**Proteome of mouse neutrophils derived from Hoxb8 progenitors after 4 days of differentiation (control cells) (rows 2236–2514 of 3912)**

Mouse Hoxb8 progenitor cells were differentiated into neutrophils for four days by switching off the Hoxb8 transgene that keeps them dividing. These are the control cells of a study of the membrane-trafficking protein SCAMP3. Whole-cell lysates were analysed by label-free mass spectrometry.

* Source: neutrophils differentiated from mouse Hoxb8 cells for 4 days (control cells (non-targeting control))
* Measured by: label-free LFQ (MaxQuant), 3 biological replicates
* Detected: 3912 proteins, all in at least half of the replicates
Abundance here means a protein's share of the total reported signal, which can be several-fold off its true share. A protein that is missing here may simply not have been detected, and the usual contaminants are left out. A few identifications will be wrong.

symbol	protein_name	share (ppm)	seen_in
Ctnnbl1	Beta-catenin-like protein 1	35	3/3
Ptprj	Receptor-type tyrosine-protein phosphatase eta	35	3/3
Eef1e1	Eukaryotic translation elongation factor 1 epsilon-1	35	3/3
Dhcr7	7-dehydrocholesterol reductase	35	3/3
Acap2	Arf-GAP with coiled-coil, ANK repeat and PH domain-containing protein 2	35	3/3
Sf3b5	Splicing factor 3B subunit 5	35	3/3
Yme1l1	ATP-dependent zinc metalloprotease YME1L1	35	3/3
Tfip11	Tuftelin-interacting protein 11	35	3/3
Kiaa0513	Uncharacterized protein KIAA0513	35	3/3
Chmp1a	Charged multivesicular body protein 1a	35	3/3
Rela	Transcription factor p65	35	3/3
Dpp7	Dipeptidyl peptidase 2	35	3/3
Gatd3	Glutamine amidotransferase-like class 1 domain-containing protein 3, mitochondrial	35	3/3
Ints3	Integrator complex subunit 3	35	3/3
Psmd9	26S proteasome non-ATPase regulatory subunit 9	35	3/3
Ncapg2	Condensin-2 complex subunit G2	35	3/3
Rbms1	RNA-binding motif, single-stranded-interacting protein 1	35	3/3
Fxn	Frataxin, mitochondrial	35	3/3
Sbds	Ribosome maturation protein SBDS	35	3/3
Fahd2a	Oxaloacetate tautomerase Fahd2a, mitochondrial	35	3/3
Adam17	Disintegrin and metalloproteinase domain-containing protein 17	35	3/3
Rap1gap2	Rap1 GTPase-activating protein 2	35	3/3
Tfam	Transcription factor A, mitochondrial	35	3/3
Ythdf3	YTH domain-containing family protein 3	35	3/3
Cd200r1	Cell surface glycoprotein CD200 receptor 1	35	3/3
Mia2	Melanoma inhibitory activity protein 2	35	3/3
Ndufa13	NADH dehydrogenase [ubiquinone] 1 alpha subcomplex subunit 13	35	3/3
Ndufb1	NADH dehydrogenase [ubiquinone] 1 beta subcomplex subunit 1	35	2/3
Heatr1	HEAT repeat-containing protein 1	35	3/3
Nipbl	Nipped-B-like protein	35	3/3
Gar1	H/ACA ribonucleoprotein complex subunit 1	35	3/3
Dis3	Exosome complex exonuclease RRP44	35	3/3
Coro2a	Coronin-2A	35	3/3
Kifc5b	Kinesin-like protein	35	3/3
Gfm1	Elongation factor G, mitochondrial	35	3/3
Bclaf1	Bcl-2-associated transcription factor 1	35	3/3
Sytl1	Synaptotagmin-like protein 1	35	3/3
Nhsl2	NHS-like protein 2	34	3/3
Itga6	Integrin alpha-6	34	3/3
Ndufv2	NADH dehydrogenase [ubiquinone] flavoprotein 2, mitochondrial	34	3/3
Fam98b	Protein FAM98B	34	3/3
RtcA	RNA 3'-terminal phosphate cyclase	34	3/3
Lxn	Latexin	34	2/3
Atp11b	Phospholipid-transporting ATPase IF	34	3/3
Gripap1	GRIP1-associated protein 1	34	3/3
Ufd1	Ubiquitin recognition factor in ER-associated degradation protein 1	34	3/3
Ndufs8	NADH dehydrogenase [ubiquinone] iron-sulfur protein 8, mitochondrial	34	3/3
Map1lc3b	Microtubule-associated protein 1 light chain 3 beta	34	3/3
Bckdk	Branched-chain alpha-ketoacid dehydrogenase kinase	34	3/3
Ankrd13a	Ankyrin repeat domain-containing protein 13A	34	3/3
Vps28	Vacuolar protein sorting-associated protein 28 homolog	34	3/3
Rhob	Rho-related GTP-binding protein RhoB	34	3/3
Rab3gap2	Rab3 GTPase-activating protein non-catalytic subunit	34	3/3
Zc3hav1	Zinc finger CCCH-type antiviral protein 1	34	3/3
Acsl4	Long-chain-fatty-acid--CoA ligase 4	34	3/3
Adissp	Adipose-secreted signaling protein	34	3/3
Ubr4	E3 ubiquitin-protein ligase UBR4	34	3/3
Mcts1	Malignant T-cell-amplified sequence 1	34	3/3
Glipr1	Glioma pathogenesis-related protein 1	34	3/3
Rnaseh2b	Ribonuclease H2 subunit B	34	3/3
Pitpnb	Phosphatidylinositol transfer protein beta isoform	34	3/3
Diaph2	Protein diaphanous homolog 2	34	3/3
Nxf1	Nuclear RNA export factor 1	34	3/3
Mark2	Serine/threonine-protein kinase MARK2	34	3/3
Atad1	Outer mitochondrial transmembrane helix translocase	34	3/3
Stam2	Signal transducing adapter molecule 2	33	3/3
Setd3	Actin-histidine N-methyltransferase	33	3/3
Dhrs7b	Dehydrogenase/reductase SDR family member 7B	33	3/3
Septin5	Septin-5	33	3/3
Pdlim5	PDZ and LIM domain protein 5	33	3/3
Becn1	Beclin-1	33	3/3
Ndufv1	NADH dehydrogenase [ubiquinone] flavoprotein 1, mitochondrial	33	3/3
Polr2b	DNA-directed RNA polymerase II subunit RPB2	33	3/3
Ergic2	Endoplasmic reticulum-Golgi intermediate compartment protein 2	33	3/3
Opa3	Optic atrophy 3 protein homolog	33	2/3
Pilrb	Paired immunoglobulin-like type 2 receptor beta	33	3/3
Phip	PH-interacting protein	33	3/3
Tsc22d4	TSC22 domain family protein 4	33	3/3
Mia3	Transport and Golgi organization protein 1 homolog	33	3/3
Got1	Aspartate aminotransferase, cytoplasmic	33	3/3
Brox	BRO1 domain-containing protein BROX	33	3/3
Rbx1	E3 ubiquitin-protein ligase RBX1	33	3/3
Clec4a	C-type lectin domain family 4 member A	33	3/3
Ctbs	Di-N-acetylchitobiase	33	3/3
Ppm1g	Protein phosphatase 1G	33	3/3
Tcerg1	Transcription elongation regulator 1	33	3/3
Rasal3	RAS protein activator like-3	33	3/3
Golm1	Golgi membrane protein 1	33	3/3
Bsg	Basigin	33	3/3
Mrps22	Small ribosomal subunit protein mS22	33	3/3
Tax1bp1	Tax1-binding protein 1 homolog	33	3/3
Huwe1	E3 ubiquitin-protein ligase HUWE1	33	3/3
Commd9	COMM domain-containing protein 9	33	3/3
Renbp	N-acylglucosamine 2-epimerase	33	3/3
Mrps31	Small ribosomal subunit protein mS31	33	3/3
Strip1	Striatin-interacting protein 1	33	3/3
Yy1	Transcriptional repressor protein YY1	33	3/3
Shc1	SHC-transforming protein 1	33	3/3
Nup37	Nucleoporin Nup37	33	3/3
Casp7	Caspase-7	33	3/3
Vma22	Vacuolar ATPase assembly protein VMA22	33	3/3
Mrrf	Ribosome-recycling factor, mitochondrial	33	3/3
Dhx38	Pre-mRNA-splicing factor ATP-dependent RNA helicase PRP16	33	3/3
Cnpy4	Protein canopy homolog 4	33	3/3
Dnajb6	DnaJ homolog subfamily B member 6	33	3/3
Lrrc57	Leucine-rich repeat-containing protein 57	33	2/3
Ikbkg	NF-kappa-B essential modulator	33	3/3
Tuba8	Tubulin alpha-8 chain	32	3/3
Hnrnph3	Heterogeneous nuclear ribonucleoprotein H3	32	3/3
Gmds	GDP-mannose 4,6 dehydratase	32	3/3
Armc10	Armadillo repeat-containing protein 10	32	3/3
Gabpa	GA-binding protein alpha chain	32	3/3
Rnaseh2a	Ribonuclease H2 subunit A	32	3/3
Abhd14b	Putative protein-lysine deacylase ABHD14B	32	3/3
Rock1	Rho-associated protein kinase 1	32	3/3
Cdk11b	Cyclin-dependent kinase 11B	32	3/3
Dr1	Protein Dr1	32	2/3
Prpf38b	Pre-mRNA-splicing factor 38B	32	3/3
Akr7a2	Aflatoxin B1 aldehyde reductase member 2	32	3/3
Mrpl37	Large ribosomal subunit protein mL37	32	3/3
Nedd4	E3 ubiquitin-protein ligase NEDD4	32	3/3
Bccip	BRCA2 and CDKN1A-interacting protein	32	3/3
Papss1	Bifunctional 3'-phosphoadenosine 5'-phosphosulfate synthase 1	32	3/3
Amdhd2	N-acetylglucosamine-6-phosphate deacetylase	32	3/3
Aco1	Cytoplasmic aconitate hydratase	32	3/3
Parp1	Poly [ADP-ribose] polymerase 1	32	3/3
Snx9	Sorting nexin-9	32	3/3
Ate1	Arginyl-tRNA--protein transferase 1	32	3/3
Faf2	FAS-associated factor 2	32	3/3
Sec23ip	SEC23-interacting protein	32	3/3
Prkar2b	cAMP-dependent protein kinase type II-beta regulatory subunit	32	3/3
Syap1	Synapse-associated protein 1	32	3/3
Tgfbi	Transforming growth factor-beta-induced protein ig-h3	32	3/3
Smap2	Stromal membrane-associated protein 2	32	3/3
Dnajc7	DnaJ homolog subfamily C member 7	32	3/3
Fabp5	Fatty acid-binding protein 5	32	3/3
Afg3l2	Mitochondrial inner membrane m-AAA protease component AFG3L2	32	3/3
Nup88	Nuclear pore complex protein Nup88	32	3/3
Paxbp1	PAX3- and PAX7-binding protein 1	32	3/3
Pdxk	Pyridoxal kinase	32	3/3
Lst1	Leukocyte-specific transcript 1 protein	32	2/3
Erlin1	Erlin-1	32	3/3
Mrps5	Small ribosomal subunit protein uS5m	31	3/3
Edf1	Endothelial differentiation-related factor 1	31	3/3
Eef2k	Eukaryotic elongation factor 2 kinase	31	3/3
Ddx23	Probable ATP-dependent RNA helicase DDX23	31	3/3
Trmt1l	tRNA (guanine(27)-N(2))-dimethyltransferase	31	3/3
Erap1	Endoplasmic reticulum aminopeptidase 1	31	3/3
Babam1	BRISC and BRCA1-A complex member 1	31	3/3
Mocos	Molybdenum cofactor sulfurase	31	3/3
Tmem214	Transmembrane protein 214	31	3/3
Smpd4	Sphingomyelin phosphodiesterase 4	31	3/3
Tsfm	Elongation factor Ts, mitochondrial	31	3/3
Fmr1	Fragile X messenger ribonucleoprotein 1	31	3/3
Mospd2	Motile sperm domain-containing protein 2	31	3/3
Pip4k2b	Phosphatidylinositol 5-phosphate 4-kinase type-2 beta	31	3/3
Gtpbp4	GTP-binding protein 4	31	3/3
Vma21	Vacuolar ATPase assembly integral membrane protein Vma21	31	2/3
Dgkz	Diacylglycerol kinase zeta	31	3/3
Eml3	Echinoderm microtubule-associated protein-like 3	31	3/3
Map4	Microtubule-associated protein 4	31	3/3
Smndc1	Survival of motor neuron-related-splicing factor 30	31	3/3
Dock10	Dedicator of cytokinesis protein 10	31	3/3
Mecr	Enoyl-[acyl-carrier-protein] reductase, mitochondrial	31	3/3
Cdkn2aip	CDKN2A-interacting protein	31	3/3
Mob2	MOB kinase activator 2	31	3/3
H2-K1	H-2 class I histocompatibility antigen, K-B alpha chain	31	3/3
Slirp	SRA stem-loop-interacting RNA-binding protein, mitochondrial	31	3/3
Slc25a10	Mitochondrial dicarboxylate carrier	31	3/3
Polr2c	DNA-directed RNA polymerase II subunit RPB3	31	3/3
Isg15	Ubiquitin-like protein ISG15	31	3/3
Creld2	Protein disulfide isomerase Creld2	31	3/3
Rad21	Double-strand-break repair protein rad21 homolog	31	3/3
Arhgef18	Rho guanine nucleotide exchange factor 18	31	3/3
Ppip5k2	Inositol hexakisphosphate and diphosphoinositol-pentakisphosphate kinase 2	31	3/3
Pml	Protein PML	31	3/3
Cert1	Ceramide transfer protein	31	3/3
Sgk3	Serine/threonine-protein kinase Sgk3	31	3/3
Cpt2	Carnitine O-palmitoyltransferase 2, mitochondrial	31	3/3
Eif4a2	Eukaryotic initiation factor 4A-II	31	3/3
Plin2	Perilipin-2	31	3/3
Snx27	Sorting nexin-27	31	3/3
Chd1	Chromodomain-helicase-DNA-binding protein 1	31	3/3
Mafg	Transcription factor MafG	30	3/3
Rpl37a	Large ribosomal subunit protein eL43	30	2/3
Ckap5	Cytoskeleton-associated protein 5	30	3/3
Sec62	Translocation protein SEC62	30	3/3
Arrb1	Beta-arrestin-1	30	3/3
Denr	Density-regulated protein	30	3/3
Smarcal1	SWI/SNF-related matrix-associated actin-dependent regulator of chromatin subfamily A-like protein 1	30	3/3
Psmd10	26S proteasome non-ATPase regulatory subunit 10	30	3/3
Acaca	Acetyl-CoA carboxylase 1	30	3/3
Rnf130	E3 ubiquitin-protein ligase RNF130	30	3/3
Vps13c	Intermembrane lipid transfer protein VPS13C	30	3/3
Larp7	La-related protein 7	30	3/3
Rpl7l1	Large ribosomal subunit protein uL30-like 1	30	3/3
Mtx1	Metaxin-1	30	3/3
Pacs1	Phosphofurin acidic cluster sorting protein 1	30	3/3
Il1rn	Interleukin-1 receptor antagonist protein	30	3/3
Unc93b1	Protein unc-93 homolog B1	30	3/3
Tomm5	Mitochondrial import receptor subunit TOM5 homolog	30	2/3
Sart3	Spliceosome associated factor 3, U4/U6 recycling protein	30	3/3
Prpf18	Pre-mRNA-splicing factor 18	30	3/3
Osbpl11	Oxysterol-binding protein-related protein 11	30	3/3
Tapbpl	Tapasin-related protein	30	3/3
Nup214	Nuclear pore complex protein Nup214	30	3/3
Exog	Nuclease EXOG, mitochondrial	30	2/3
Nelfb	Negative elongation factor B	30	3/3
Aifm2	Ferroptosis suppressor protein 1	30	3/3
Sec24c	SEC24 homolog C, COPII coat complex component	30	3/3
Slc25a13	Electrogenic aspartate/glutamate antiporter SLC25A13, mitochondrial	30	3/3
Dnajb1	DnaJ homolog subfamily B member 1	30	3/3
Ccdc126	Coiled-coil domain-containing protein 126	30	2/3
Arid2	AT-rich interactive domain-containing protein 2	30	3/3
Vps36	Vacuolar protein-sorting-associated protein 36	30	3/3
Mthfd2	Bifunctional methylenetetrahydrofolate dehydrogenase/cyclohydrolase, mitochondrial	30	3/3
Tbc1d20	TBC1 domain family member 20	30	3/3
Jak1	Tyrosine-protein kinase JAK1	30	3/3
Dpf2	Zinc finger protein ubi-d4	30	3/3
Sqstm1	Sequestosome-1	30	3/3
Tbc1d2	TBC1 domain family member 2A	30	2/3
Napg	Gamma-soluble NSF attachment protein	30	3/3
Cars1	Cysteine--tRNA ligase, cytoplasmic	30	3/3
Nhlrc2	NHL repeat-containing protein 2	29	3/3
Kgd4	Alpha-ketoglutarate dehydrogenase component 4	29	3/3
Aldh1b1	Aldehyde dehydrogenase X, mitochondrial	29	3/3
Oxr1	Oxidation resistance protein 1	29	3/3
Pik3cb	Phosphatidylinositol 4,5-bisphosphate 3-kinase catalytic subunit beta isoform	29	3/3
Ssu72	RNA polymerase II subunit A C-terminal domain phosphatase SSU72	29	3/3
Lpcat1	Lysophosphatidylcholine acyltransferase 1	29	3/3
Tle3	Transducin-like enhancer protein 3	29	3/3
Rnf213	E3 ubiquitin-protein ligase RNF213	29	3/3
Mrps30	Large ribosomal subunit protein mL65	29	3/3
Arl6ip1	ADP-ribosylation factor-like protein 6-interacting protein 1	29	3/3
Nrf1	Nuclear respiratory factor 1	29	3/3
Tut7	Terminal uridylyltransferase 7	29	3/3
Daglb	Diacylglycerol lipase-beta	29	3/3
Scrib	Protein scribble homolog	29	3/3
Clns1a	Methylosome subunit pICln	29	3/3
Gigyf1	GRB10-interacting GYF protein 1	29	3/3
Gla	Alpha-galactosidase A	29	3/3
Acss2	Acetyl-coenzyme A synthetase, cytoplasmic	29	3/3
Reps1	RalBP1-associated Eps domain-containing protein 1	29	3/3
Mrgpra2b	Mas-related G-protein coupled receptor member A2B	29	2/3
Ncoa3	Nuclear receptor coactivator 3	29	3/3
Nup188	Nucleoporin NUP188	29	3/3
Fam3c	Protein FAM3C	29	3/3
Naa40	N-alpha-acetyltransferase 40	29	3/3
Ube2q1	Ubiquitin-conjugating enzyme E2 Q1	29	3/3
Mmut	Methylmalonyl-CoA mutase, mitochondrial	29	3/3
Ago2	Protein argonaute-2	29	3/3
Gcnt2	Glucosaminyl (N-acetyl) transferase 2 (I blood group)	29	3/3
Cpd	Carboxypeptidase D	29	3/3
Bzw2	eIF5-mimic protein 1	29	3/3
Gas7	Growth arrest-specific protein 7	29	3/3
Nub1	NEDD8 ultimate buster 1	29	3/3
Ppp1r21	Protein phosphatase 1 regulatory subunit 21	29	3/3
Lamtor2	Ragulator complex protein LAMTOR2	29	3/3
Memo1	Protein MEMO1	29	3/3
Traf3ip3	TRAF3-interacting JNK-activating modulator	29	3/3
Clasp1	CLIP-associating protein 1	29	3/3
Atp2b1	Plasma membrane calcium-transporting ATPase 1	29	3/3
Kdm1a	Lysine-specific histone demethylase 1A	29	3/3
Ranbp9	Ran-binding protein 9	29	3/3
Twf1	Twinfilin-1	29	3/3
Mon2	Protein MON2 homolog	28	3/3
Adgre1	Adhesion G protein-coupled receptor E1	28	3/3
Rapgef2	Rap guanine nucleotide exchange factor 2	28	3/3
Kiaa2013	Uncharacterized protein KIAA2013	28	3/3
Mff	Mitochondrial fission factor	28	3/3
Fxr1	RNA-binding protein FXR1	28	3/3
Iscu	Iron-sulfur cluster assembly enzyme ISCU	28	2/3
Pwp1	Periodic tryptophan protein 1 homolog	28	3/3
Pdcl3	Phosducin-like protein 3	28	3/3
Rhot2	Mitochondrial Rho GTPase 2	28	2/3
Usp47	Ubiquitin carboxyl-terminal hydrolase 47	28	3/3
Elp1	Elongator complex protein 1	28	3/3
Mtrex	Exosome RNA helicase MTR4	28	3/3
Trappc2l	Trafficking protein particle complex subunit 2-like protein	28	3/3